**Proteins in extracellular vesicles released by attenuated Leishmania amazonensis promastigotes [1-262 of 524]**

Extracellular vesicles were collected from cultures of an attenuated Leishmania amazonensis line grown as promastigotes, the flagellated form that lives in the sand fly and is maintained in culture. These vesicles carry parasite proteins that can reach host cells and shape infection. Proteins were identified against the closely related Leishmania mexicana reference proteome, so the gene identifiers are L. mexicana orthologues.

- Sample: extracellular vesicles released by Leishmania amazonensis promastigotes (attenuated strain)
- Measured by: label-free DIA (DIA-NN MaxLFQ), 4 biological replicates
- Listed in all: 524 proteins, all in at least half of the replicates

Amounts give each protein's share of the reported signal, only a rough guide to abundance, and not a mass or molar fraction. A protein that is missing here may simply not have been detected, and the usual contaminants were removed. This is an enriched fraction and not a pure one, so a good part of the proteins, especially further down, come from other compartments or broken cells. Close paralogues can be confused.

rank	gene	accession	protein_name	amount (%)
1	LMXM_33_0490	E9B4L7	Importin beta-1 subunit	5.8
2	LMXM_11_0240	E9ANH0	Proteasome subunit alpha type	4.6
3	LMXM_16_0760	E9AQN5	Transaldolase	3.6
4	LMXM_31_3310	E9B3B4	Dihydrolipoyl dehydrogenase	2.7
5	LMXM_26_2680	E9AYP9	Uncharacterized protein	2.4
6	LMXM_24_0850	E9AWS6	Triosephosphate isomerase	1.7
7	LMXM_27_1730	E9AZ74	BAR domain-containing protein	1.6
8	LMXM_28_2910	E9B0B3	Glutamate dehydrogenase	1.5
9	LMXM_18_1520	E9ART6	Plasma membrane ATPase	1.5
10	LMXM_11_0630	E9ANK8	Aminopeptidase	1.5
11	LMXM_36_6340	E9AU68	Ubiquitin-protein ligase	1.4
12	LMXM_13_0090	E9AP43	carboxypeptidase Taq	1.3
13	LMXM_18_0890	E9ARM6	Ras-related protein Rab-7b	1.2
14	LMXM_18_0510	E9ARI8	Aconitate hydratase	1.2
15	LMXM_30_2600	E9B259	Calreticulin	1.2
16	LMXM_10_0390	E9AN54	Leishmanolysin	1.2
17	LMXM_19_0160	E9ARW7	Aminopeptidase	1.1
18	LMXM_23_0840	E9AW99	Transmembrane protein	1.1
19	LMXM_14_1360	E9APY4	Inositol-3-phosphate synthase	1.1
20	LMXM_27_0490	E9AYV1	Calpain-like cysteine peptidase	1
21	LMXM_25_1120	E9AXJ1	Aldehyde dehydrogenase, mitochondrial	0.99
22	LMXM_34_0030	E9B5P1	Pyruvate kinase	0.9
23	LMXM_31_2950	E9B376	Nucleoside diphosphate kinase	0.89
24	LMXM_05_1215	E9AKM8	Surface antigen-like protein	0.82
25	LMXM_32_1610	E9B3Z8	Peptidase M20/M25/M40	0.77
26	LMXM_34_2740	E9B6F3	Galactokinase-like protein	0.76
27	LMXM_12_0660	E9ANZ3	Serine/threonine-protein phosphatase	0.72
28	LMXM_32_2740	E9B4B4	Eukaryotic translation initiation factor 5B	0.72
29	LmxM_30_0440_1	E8NHG6	Calpain catalytic domain-containing protein	0.7
30	LMXM_05_0960	E9AKK2	Dipeptidyl peptidase 3	0.67
31	LMXM_36_6750	E9AUB0	Prolyl endopeptidase	0.66
32	LMXM_10_1010	E9ANB1	Nucleoside phosphorylase-like protein	0.64
33	LMXM_10_0630	E9AN73	Flagellar glycoprotein-like protein	0.63
34	LMXM_10_0460	E9AN53	Leishmanolysin	0.62
35	LMXM_20_1310	E9AUS1	Calpain-like cysteine peptidase	0.59
36	LMXM_08_0320	E9AMB1	Mitochondrial associated ribonuclease	0.55
37	LMXM_34_2350	E9B6B5	Xaa-Pro dipeptidase	0.55
38	LMXM_05_0500	E8NHQ7	Putative ATPase alpha subunit	0.54
39	LMXM_25_2010	E9AXT3	HpcH/HpaI aldolase/citrate lyase domain-containing protein	0.53
40	LMXM_26_0030	E9AXY6	Glycine cleavage system P protein	0.51
41	LMXM_18_1370	E9ARS1	Heat shock protein	0.5
42	LMXM_36_0320	E9ASE9	Proteasome subunit beta	0.5
43	LMXM_34_4850	E9B713	Proteasome subunit alpha type	0.49
44	LMXM_25_1620	E9AXP2	Uncharacterized protein	0.48
45	LMXM_04_1230	E9AKA4	Actin	0.48
46	LMXM_36_3910	E9ATH3	Adenosylhomocysteinase	0.48
47	LMXM_21_0250	E9AUZ2	Phosphotransferase	0.45
48	LMXM_10_0500	E9AN60	Hemagluttinin family protein	0.44
49	LMXM_12_0860	E9ANZ9	Surface antigen	0.44
50	LMXM_36_3590	E9ATD8	cysteine synthase	0.43
51	LMXM_25_2450	E9ASB9	Histone H4	0.43
52	LMXM_04_0310	E9AK13	Beta-fructofuranosidase	0.43
53	LMXM_29_0850	E9B0L4	Surface protein amastin	0.43
54	LMXM_31_1830	E9B2W0	Superoxide dismutase	0.42
55	LMXM_08_29_2800	E9ALE4	Inosine/uridine-preferring nucleoside hydrolase domain-containing protein	0.42
56	LMXM_29_2490	E9B121	Heat shock 70-related protein 1, mitochondrial	0.42
57	LMXM_30_0040	E9B1F2	Uncharacterized protein	0.41
58	LMXM_17_0080	E9ARD0	Elongation factor 1-alpha	0.4
59	LMXM_08_1230	E9AMJ8	Tubulin beta chain	0.4
60	LMXM_07_0600	E9AL72	Electron transfer flavoprotein-ubiquinone oxidoreductase	0.4
61	LMXM_29_0660	E9B0J1	PDZ domain-containing protein	0.39
62	LMXM_34_2160	E9B695	Adenine aminohydrolase	0.38
63	LMXM_03_0230	E9AJQ8	Long chain fatty Acyl CoA synthetase	0.37
64	LMXM_20_0110	E9AUF1	Phosphoglycerate kinase	0.37
65	LMXM_25_0980	E9AXH6	Dynein heavy chain, cytoplasmic	0.36
66	LMXM_13_0280	E9AP62	Tubulin alpha chain	0.36
67	LMXM_15_1160	E9AQA6	thioredoxin-dependent peroxiredoxin	0.36
68	LMXM_23_0200	E9AW21	Endoribonuclease L-PSP (Pb5)	0.36
69	LMXM_26_1950	E9AYH5	Mitotubule-associated protein Gb4	0.35
70	LMXM_34_0820	E9B5W2	Aspartate aminotransferase	0.35
71	LMXM_17_0890	E9AR62	DUF306 domain-containing protein	0.34
72	LMXM_25_1580	E9AXN8	non-specific serine/threonine protein kinase	0.34
73	LMXM_30_0010	E9B1E9	5-methyltetrahydropteroyltriglutamate--homocysteine S-methyltransferase	0.34
74	LMXM_09_0770	E9AMS8	Prolyl endopeptidase	0.34
75	LMXM_32_2540	E9B493	carboxypeptidase Taq	0.34
76	LMXM_32_2910	E9B4D3	Present in the outer mitochondrial membrane proteome 22	0.33
77	LMXM_23_0110	E9AW11	mannose-1-phosphate guanylyltransferase	0.31
78	LMXM_23_0430	E9AW46	Aldose 1-epimerase-like protein	0.31
79	LMXM_36_0180	E9ASD6	Elongation factor 2	0.31
80	LMXM_23_0640	E9AW79	Uncharacterized protein	0.3
81	LMXM_12_0030	E9ANS8	Proteasome subunit beta	0.3
82	LMXM_26_2280	E9AYK8	Nitrilase	0.3
83	LmxM_24_1500a_1	E8NHJ5	TCTP domain-containing protein	0.3
84	LMXM_32_2550	E9B494	Isocitrate dehydrogenase [NADP]	0.3
85	LMXM_34_1380	E9B617	Mitochondrial processing peptidase, beta subunit,putative,metallo-peptidase, Clan ME, Family M16	0.29
86	LMXM_05_0350	E9AKE1	Trypanothione reductase	0.29
87	LMXM_26_1570	E9AYD6	Thimet oligopeptidase	0.29
88	LMXM_25_2340	E9AXW8	Serine/threonine-protein kinase	0.29
89	LMXM_32_3210	E9B4G0	Coatomer subunit beta'	0.29
90	LMXM_02_0460	E9AJK8	Voltage-dependent anion-selective channel	0.27
91	LMXM_14_0130	E9APK7	Nucleoside hydrolase-like protein	0.27
92	LMXM_25_1170	E9AXJ6	ATP synthase subunit beta	0.27
93	LMXM_05_0760	E9AKI2	Kinesin-like protein	0.27
94	LMXM_08_29_0120	E9AM67	Proteasome regulatory non-ATPase subunit,putative	0.27
95	LMXM_36_1650	E9AST7	Proteasome subunit beta	0.26
96	LMXM_36_6940	E9AUD1	Protein disulfide-isomerase	0.26
97	LMXM_24_0320	E9AWM1	fumarate hydratase	0.26
98	LMXM_20_1640	E9AUU5	Phosphatase-like protein	0.26
99	LMXM_27_0760	E9AYX8	Small GTP-binding protein Rab1	0.25
100	LMXM_20_1180	E9AUQ7	Calpain-like cysteine peptidase	0.25
101	LMXM_29_0330	E9B0F7	TBC1 domain family member 23	0.25
102	LMXM_06_0140	E9AKP2	Proteasome subunit beta	0.24
103	LMXM_28_1110	E9AZS9	Cilia- and flagella-associated protein 52	0.24
104	LMXM_16_1480	E9AQW1	Uncharacterized protein	0.23
105	LMXM_27_0190	E9AYS1	Proteasome alpha 7 subunit	0.23
106	LmxM_08_1040b_1	E8NHD8	Cathepsin L-like protease	0.23
107	LMXM_03_0200	E9AJQ5	Multifunctional fusion protein	0.23
108	LMXM_36_6650	E9AUA1	phosphoglycerate mutase (2,3-diphosphoglycerate-independent)	0.22
109	LMXM_29_2600	E9B130	formate--tetrahydrofolate ligase	0.22
110	LMXM_33_0080	E9B4H4	Glucose-6-phosphate 1-dehydrogenase	0.22
111	LMXM_24_2060	E9AX52	Transketolase	0.22
112	LMXM_31_2260	E9B307	CS domain-containing protein	0.21
113	LMXM_34_1880	E9B665	Putative 60S ribosomal protein L5	0.21
114	LMXM_08_29_2570	E9ALG7	non-specific serine/threonine protein kinase	0.21
115	LMXM_26_1960	E9AYH6	Flagellar attachment zone protein 1 conserved domain-containing protein	0.21
116	LMXM_18_0280	E9ARG5	Uncharacterized protein	0.21
117	LMXM_04_0190	E9AK01	Surface antigen-like protein	0.2
118	LMXM_36_2570	E9AT34	Membrane-bound acid phosphatase	0.19
119	LMXM_08_29_0940	E9ALX8	5-histidylcysteine sulfoxide synthase	0.19
120	LMXM_33_4060	E9B5K1	Ubiquitin carboxyl-terminal hydrolase	0.19
121	LMXM_08_29_1960	E9ALM8	Fumarate hydratase	0.19
122	LMXM_36_3840	E9ATG6	glycine--tRNA ligase	0.19
123	LMXM_33_2290	E9B515	G-actin binding protein	0.19
124	LMXM_21_1830	E9AVH9	Proteasome subunit alpha type	0.18
125	LMXM_26_1240	E9AYA3	Heat shock 70 kDa protein	0.18
126	LMXM_14_0310	E9APM4	Proteasome subunit alpha type	0.18
127	LMXM_31_2820	E9B361	Proteasome regulatory non-ATP-ase subunit,putative	0.18
128	LMXM_15_0950	E9AQ94	40S ribosomal protein S3	0.18
129	LMXM_34_2730	E9B6F2	Short/branched chain specific acyl-CoA dehydrogenase, mitochondrial	0.18
130	LMXM_08_29_1600	E9ALR2	Transmembrane 9 superfamily member	0.18
131	LMXM_24_0761	E9AWR7	Malic enzyme	0.18
132	LMXM_28_2770	E9B099	Heat shock 70 kDa protein	0.18
133	LMXM_29_0350	E9B0F9	Kinesin-like protein	0.17
134	LMXM_31_0810	E9B2K5	Serine/threonine protein kinase	0.17
135	LMXM_03_0950	E9AJX9	Multicopper oxidase	0.17
136	LmxM_31_3650_1	E8NHQ8	3-hydroxyisobutyryl-CoA hydrolase	0.17
137	LMXM_06_1270	E9AL07	coproporphyrinogen oxidase	0.16
138	LMXM_32_2340	E9B473	Succinyl-CoA:3-ketoacid-coenzyme A transferase	0.16
139	LMXM_25_2130	E9AXU6	Succinate--CoA ligase [ADP-forming] subunit alpha, mitochondrial	0.16
140	LMXM_05_0970	E9AKK3	Mercaptopyruvate sulfurtransferase	0.16
141	LMXM_12_0530	E9ANY1	Glucose-6-phosphate isomerase	0.16
142	LMXM_20_0580	E9AUK2	Phosphatidylinositol-4-phosphate 5-kinase	0.16
143	LMXM_25_1420	E9AXM1	GTP-binding nuclear protein	0.16
144	LMXM_36_1160	E9ASN6	Memo-like protein	0.16
145	LMXM_08_29_2360	E9ALI8	aspartyl aminopeptidase	0.15
146	LMXM_08_29_2240	E9ALJ9	Aminopeptidase	0.15
147	LMXM_22_1540	E9AVY6	Alanine--tRNA ligase	0.15
148	LMXM_32_0312	E9B3L2	Heat shock protein 83-1	0.15
149	LMXM_23_0360	E9AW40	NADP-dependent alcohol dehydrogenase	0.15
150	LmxM_34_0540_1	E8NHG9	Uncharacterized protein	0.14
151	LMXM_02_0740	E9AJN6	oligopeptidase A	0.14
152	LMXM_32_2570	E9B496	Aminopeptidase	0.14
153	LMXM_21_0853	E9AV60	non-specific serine/threonine protein kinase	0.14
154	LMXM_15_1010	E9AQA0	NAD-specific glutamate dehydrogenase	0.14
155	LMXM_27_1870	E9AZ89	Trypanothione synthetase	0.14
156	LMXM_05_0830	E9AKI9	S-methyl-5'-thioadenosine phosphorylase	0.13
157	LMXM_30_2460	E9B246	Lipase	0.13
158	LMXM_29_3240	E9B199	glutamate--tRNA ligase	0.13
159	LMXM_36_1600	E9AST1	Proteasome subunit alpha type	0.13
160	LMXM_04_0630	E9AK46	Uncharacterized protein	0.13
161	LMXM_17_0735	E9AR51	Ysine decarboxylase-like protein	0.12
162	LMXM_34_0140	E9B5Q2	Uncharacterized protein	0.12
163	LMXM_23_0710	E9AW86	Acetyl-coenzyme A synthetase	0.12
164	LMXM_32_0900	E9B3S2	Dnaj chaperone-like protein	0.12
165	LMXM_19_0440	E9ARZ6	Nucleosome assembly protein	0.12
166	LMXM_25_0750	E9AXF3	PPM-type phosphatase domain-containing protein	0.12
167	LMXM_20_1570	E9AUV8	Aminoacylase	0.12
168	LMXM_25_2410	E9AXX5	PH domain-containing protein	0.12
169	LMXM_31_2150	E9B2Z5	TOG domain-containing protein	0.12
170	LMXM_21_1050	E9AV89	Putative 60S ribosomal protein L9	0.11
171	LMXM_27_1310	E9AZ37	arginine--tRNA ligase	0.11
172	LMXM_10_0170	E9AN23	Nucleoside phosphatase	0.11
173	LMXM_33_4340	E9B5M9	Proteasome subunit beta	0.11
174	LMXM_18_1130	E9ARQ0	Ras-related protein rab-5	0.11
175	LMXM_23_0560	E9AW71	Kinesin-like protein	0.11
176	LMXM_13_0870	E9APB1	Mitochondrial processing peptidase alpha subunit,putative	0.11
177	LMXM_36_2030	E9ASX8	Chaperonin HSP60, mitochondrial	0.11
178	LMXM_36_1260	E9ASP6	Fructose-bisphosphate aldolase	0.11
179	LMXM_08_29_0820	E9ALZ5	Cysteine peptidase C (CPC)	0.11
180	LMXM_18_0090	E9ARE6	Glucosidase II subunit alpha	0.11
181	LMXM_33_0990	E9B4S1	p-glycoprotein	0.11
182	LMXM_24_1630	E9AX08	Succinate dehydrogenase [ubiquinone] flavoprotein subunit, mitochondrial	0.11
183	LMXM_32_0240	E9B3K3	Thiol-dependent reductase 1	0.11
184	LMXM_34_3770	E9B6Q5	Uncharacterized protein	0.11
185	LMXM_13_1580	E9API2	Ubiquitin-conjugating enzyme-like protein	0.11
186	LMXM_28_0570	E9AZL8	Leishmanolysin	0.11
187	LMXM_27_1300	E9AZ36	ATP-dependent RNA helicase	0.11
188	LMXM_29_2980	E9B170	Glyceraldehyde-3-phosphate dehydrogenase	0.11
189	LMXM_27_0930	E9AYZ5	Isobutyryl-CoA dehydrogenase, mitochondrial	0.11
190	LmxM_34_0400a_1	E8NHI0	Small ribosomal subunit protein eS1	0.1
191	LMXM_36_1370	E9ASQ6	Transitional endoplasmic reticulum ATPase,putative	0.1
192	LMXM_36_2420	E9AT19	Dipeptidyl-peptidase 8-like serine peptidase,putative	0.1
193	LMXM_36_3210	E9AT99	14-3-3 protein-like protein	0.1
194	LMXM_15_0520	E9AQ49	Ecotin-like protein 3	0.1
195	LMXM_36_5910	E9AU26	Acireductone synthase	0.1
196	LMXM_36_5620	E9ATZ6	isoleucine--tRNA ligase	0.099
197	LMXM_08_29_0710	E9AM07	Uncharacterized protein	0.099
198	LMXM_01_0320	E9AJB9	Poly(A) export protein	0.099
199	LMXM_28_1090	E9AZS6	ATP-grasp domain-containing protein	0.098
200	LMXM_19_0540	E9AS09	Uncharacterized protein	0.097
201	LMXM_01_0490	E9AJD6	Long-chain-fatty-acid-CoA ligase	0.097
202	LMXM_16_0230	E9AQI0	Protein tyrosine phosphatase PRL-1	0.096
203	LMXM_19_0260	E9ARX7	Kinesin-like protein	0.096
204	LMXM_30_2000	E9B1Z9	Leishmanolysin	0.095
205	LMXM_27_0820	E9AYY4	Carbohydrate-binding/sugar hydrolysis domain-containing protein	0.095
206	LMXM_01_0470	E9AJD4	Fatty acyl CoA syntetase 1	0.094
207	LMXM_23_0040	E9AW04	thioredoxin-dependent peroxiredoxin	0.092
208	LMXM_22_0110	E9AVJ6	GMP synthase (glutamine-hydrolyzing)	0.091
209	LMXM_36_2840	E9AT61	Phytochelatin synthase	0.091
210	LMXM_01_0770	E9AJG4	Probable eukaryotic initiation factor 4A	0.091
211	LMXM_30_1220	E9B1S0	H(+)-exporting diphosphatase	0.09
212	LMXM_22_0570	E9AVN9	Proteasome regulatory ATPase subunit 1	0.09
213	LMXM_19_1530	E9ASA6	peptidylprolyl isomerase	0.089
214	LMXM_34_3340	E9B6L3	6-phosphogluconate dehydrogenase, decarboxylating	0.089
215	LMXM_06_0030	E9AKN1	Guanine nucleotide-binding protein subunit beta-like protein	0.089
216	LMXM_08_29_0880	E9ALY6	ADP-ribosylation factor-like protein 3	0.087
217	LMXM_27_0510	E9AYV2	Calpain-like cysteine peptidase	0.087
218	LMXM_34_4430	E9B6X2	Mitochondrial phosphate transporter	0.087
219	LMXM_05_0900	E9AKJ6	Surface antigen-like protein	0.085
220	LMXM_20_1030	E9AUP1	Uncharacterized protein	0.085
221	LMXM_29_1710	E9B0U3	Small GTP-binding protein Rab28	0.084
222	LMXM_04_0220	E9AK04	Uncharacterized protein	0.083
223	LMXM_08_29_2100	E9ALL3	DUF4139 domain-containing protein	0.083
224	LMXM_31_0080	E9B2C8	Glycylpeptide N-tetradecanoyltransferase	0.082
225	LMXM_13_1650	E9API9	Dynein heavy chain	0.081
226	LMXM_08_29_0760	E9AM02	Endoplasmin homolog	0.08
227	LMXM_21_0640	E9AV30	phosphoglucomutase (alpha-D-glucose-1,6-bisphosphate-dependent)	0.08
228	LMXM_33_2190	E9B505	Dual specificity protein phosphatase	0.079
229	LMXM_05_0100	E9AKB4	Serine/threonine-protein phosphatase	0.079
230	LMXM_30_0790	E9B1N1	C2 domain protein	0.078
231	LMXM_27_2330	E9AZE0	Obg-like ATPase 1	0.078
232	LMXM_34_1230	E9B602	Short chain dehydrogenase	0.078
233	LMXM_36_0750	E9ASJ5	Uncharacterized protein	0.077
234	LMXM_31_3870	E9B3G5	Myosin heavy chain	0.077
235	LMXM_34_3860	E9B6R4	T-complex protein 1 subunit eta	0.076
236	LMXM_07_0831	E9ALA0	Uncharacterized protein	0.076
237	LMXM_11_1030	E9ANP7	Uncharacterized protein	0.075
238	LMXM_36_0930	E9ASL3	Putative 40S ribosomal protein S18	0.074
239	LMXM_19_0140	E9ARW5	Protein kinase	0.072
240	LMXM_06_0120	E9AKP0	Peptidyl-prolyl cis-trans isomerase	0.072
241	LMXM_17_1220	E9AR94	Histone H2B	0.072
242	LMXM_36_1520	E9ASS2	non-specific serine/threonine protein kinase	0.072
243	LMXM_26_1440	E9AYC3	Uncharacterized protein	0.072
244	LMXM_32_2930	E9B4D5	Uncharacterized protein	0.071
245	LMXM_29_0460	E9B0H1	aspartate--tRNA ligase	0.071
246	LMXM_17_0870	E9AR60	META domain containing protein	0.068
247	LMXM_18_0450	E9ARI2	Carboxypeptidase	0.068
248	LMXM_27_2400	E9AZE9	Heat shock protein DNAJ	0.067
249	LMXM_31_3260	E9B3A9	Glucosamine-6-phosphate isomerase	0.067
250	LMXM_30_3090	E9B2A8	Peptidase	0.067
251	LMXM_33_3430	E9B5D2	Cleavage and polyadenylation specificity factor,putative	0.066
252	LMXM_28_1730	E9AZZ2	Proteasome regulatory non-ATP-ase subunit 2,putative	0.066
253	LMXM_17_0360	E9AR05	Cytidine deaminase-like protein	0.065
254	LMXM_19_0200	E9ARX1	ADP/ATP translocase	0.064
255	LMXM_19_0390	E9ARZ1	Putative 40S ribosomal protein S13	0.064
256	LMXM_29_2900	E9B163	Aldehyde dehydrogenase	0.063
257	LMXM_26_1710	E9AYF0	Cytochrome c oxidase subunit V	0.063
258	LMXM_29_0750	E9B0K2	4-methyl-5(Beta-hydroxyethyl)-thiazole monophosphate synthesis protein	0.062
259	LMXM_29_3310	E9B1A6	MORN repeat-containing protein 1	0.062
260	LMXM_36_3100	E9AT88	ATP synthase	0.061
261	LMXM_09_0970	E9AMU9	Elongation factor-1 gamma	0.061
262	LMXM_31_0840	E9B2K8	PTBP1-like RNA recognition motif 2 domain-containing protein	0.06

Proteases are prominent, including two leishmanolysins (the GP63 surface metalloprotease and a known virulence factor), several aminopeptidases, calpain-like cysteine peptidases, prolyl endopeptidase and dipeptidyl peptidase 3. Proteasome subunits and glycolytic or metabolic enzymes such as transaldolase, triosephosphate isomerase and pyruvate kinase also rank high, consistent with cytosolic cargo packaged into vesicles.